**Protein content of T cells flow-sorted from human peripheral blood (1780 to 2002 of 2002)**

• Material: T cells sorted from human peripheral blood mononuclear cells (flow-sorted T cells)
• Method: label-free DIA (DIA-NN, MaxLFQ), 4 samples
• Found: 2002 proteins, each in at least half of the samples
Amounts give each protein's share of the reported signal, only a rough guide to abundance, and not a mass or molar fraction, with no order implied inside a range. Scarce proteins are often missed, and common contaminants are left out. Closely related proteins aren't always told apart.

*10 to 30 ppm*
• ACBD3
• ALAD
• ALDH4A1
• ANKRD13A
• APOL3
• ARFGAP2
• ARHGEF2
• ASPSCR1
• ATP6V0D1
• BID
• CARMIL2
• CD4
• CHMP6
• COX7A2
• CSNK2A1
• DDX42
• DHRS4
• DPM1
• DPP9
• DYNC1LI2
• EDC4
• ERLIN1
• ERLIN2
• FAM169A
• GAK
• GNS
• GUSB
• IDE
• IL37
• IRF2BP2
• ISG20
• ITGA5
• KDM3B
• LACTB
• LCN2
• MCM3
• NBEAL2
• NCF1B/NCF1
• NDUFB9
• NEK7
• NIPSNAP1
• NOP2
• NPEPL1
• NRBP1
• NT5C2
• NUCB2
• PADI2
• PAG1
• PDP1
• PLEKHO2
• PPP4C
• PRPSAP1
• PRTN3
• PTPN11
• PURB
• RAB18
• RAB21
• RCN1
• RDH11
• RIC8A
• RNMT
• RPL24
• SCYL1
• SDCBP
• SDR9C7
• SEC11A
• SEC16A
• SPAG9
• SRM
• SRPK2
• SSR4
• TAF15
• TFG
• THEMIS2
• THOC1
• TRIP12
• TSC22D4
• UGDH
• UPP1
• VAPB
• ZFP91
• ZFR

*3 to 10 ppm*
• ACO1
• ACOT1
• ACOT7
• ADA2
• ALOXE3
• AP3D1
• ATG7
• ATP6V1D
• ATP6V1H
• BANF1
• BCL2L13
• CD33
• CD6
• CRNKL1
• CRNN
• CWF19L1
• DDX18
• DGLUCY
• DNAJC7
• DNASE1L2
• EEA1
• EHBP1L1
• EIF1B/EIF1
• ELOC
• ETFDH
• EXOC4
• FCGR2B
• FECH
• FIP1L1
• FKBP15
• FKBP8
• FTL
• FYN
• GAR1
• GBE1
• GLRX
• GLTP
• GMDS
• HLA-DRA
• HM13
• HMOX1
• IL36G
• ISG15
• ITGAX
• IVL
• LAMP2
• LCMT1
• MAP2K6
• MAP4K4
• MARCKSL1
• MCCC2
• MIEN1
• MRE11
• MRPL37
• MSH2
• MTCH2
• MVD
• MYH11
• MYO9B
• NADSYN1
• NCBP1
• NCF4
• NDUFA8
• NIBAN2
• NOMO3/NOMO1/NOMO2
• NPLOC4
• NR3C1
• NUP153
• NUP35
• NUP37
• OTULIN
• PAF1
• PFAS
• PGRMC1
• PHGDH
• PNN
• PPID
• PPIL3
• PRKACB
• PTGES2
• PUS1
• RAB3GAP2
• RAB4B
• RAD50
• RER1
• RETREG3
• RFC3
• RFX5
• RNF20
• RPS21
• SCARB2
• SEC13
• SEH1L
• SH2D1A
• SIGLEC9
• SLTM
• SNX27
• SNX9
• SON
• TAOK3
• TGFB1
• TGOLN2
• TIMM44
• TMED7
• TRAFD1
• TXNDC5
• UCHL3
• UNC45A
• WASHC4
• WDR36
• XAB2
• XPOT
• ZC3H4

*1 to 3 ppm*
• AASDHPPT
• AGL
• ALDH1A1
• ASAP1
• BABAM2
• BICD2
• CCT6B
• CES1P1
• COMMD10
• CORO1C
• DNAJC13
• GBP4
• IGF2R
• KBTBD11
• MAPK14
• NAT10
• NIPSNAP3A
• NUP62
• PAFAH1B2
• PPP2R5A
• RAB29
• RIGI
• SNX3
• SRRM1
• STAM2

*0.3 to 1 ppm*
• ACSL1
• GALNT7
• POLR2M